**Probable splicing factor, arginine/serine-rich 3 (rsp-3), Caenorhabditis elegans [Q9NEW6]**

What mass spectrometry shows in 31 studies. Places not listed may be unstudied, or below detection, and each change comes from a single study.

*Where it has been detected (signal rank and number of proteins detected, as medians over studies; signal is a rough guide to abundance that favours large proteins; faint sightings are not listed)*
  whole body; no. 440 of 5100 (6 studies, 350 to 720)
  gravid adult; no. 410 of 3400 (1 study)
  embryo; no. 310 of 1900 (1 study)
  young adult; no. 400 of 3000 (4 studies, 300 to 590)
  L4 larva; no. 480 of 3800 (2 studies, 440 to 520)
  gonad; no. 400 of 2500 (1 study)
  whole organism; no. 490 of 3800 (7 studies, 57 to 880)
  whole animal; no. 600 of 4700 (4 studies, 400 to 790)
  adult worm; no. 400 of 2100 (1 study)
  germline; no. 370 of 720 (1 study)
  intestine; no. 740 of 2100 (1 study)
  dauer larva; no. 1000 of 3100 (1 study)
  larva; no. 1200 of 3300 (1 study)
  whole worm; no. 900 of 1400 (1 study)

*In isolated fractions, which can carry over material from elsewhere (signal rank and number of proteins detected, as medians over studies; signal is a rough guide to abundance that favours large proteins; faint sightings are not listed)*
  L4 larva, mitochondria; no. 380 of 5900 (1 study)
  larva, soluble fraction; no. 200 of 790 (1 study)
  whole animal, insoluble fraction; no. 490 of 3900 (1 study)
  whole-animal lysate, soluble fraction; no. 910 of 4000 (1 study)
  whole animal, polysomes; no. 840 of 2900 (1 study)

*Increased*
  day 6 vs day 0, wild type, in insoluble protein aggregates from Caenorhabditis elegans: 3.2x (n=3)
  added Sip1 vs no added chaperone, in soluble fraction of lysate from non-synchronized hsp-17 deletion Caenorhabditis elegans heated at 37 °C: 1.6x (n=4)

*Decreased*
  daf-2(e1370) vs wild type, both at day 15 of adulthood, in whole adult C. elegans worms: 2.1x (n=4)

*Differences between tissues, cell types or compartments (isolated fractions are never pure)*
  gonad vs intestine, single-worm tissue, in Caenorhabditis elegans: 2.1x higher (n=6)
  gonad vs intestine, tissue pooled from five worms, in Caenorhabditis elegans: 1.6x higher (n=4)
  gonad vs intestine, in Caenorhabditis elegans: 3.6x higher (n=3)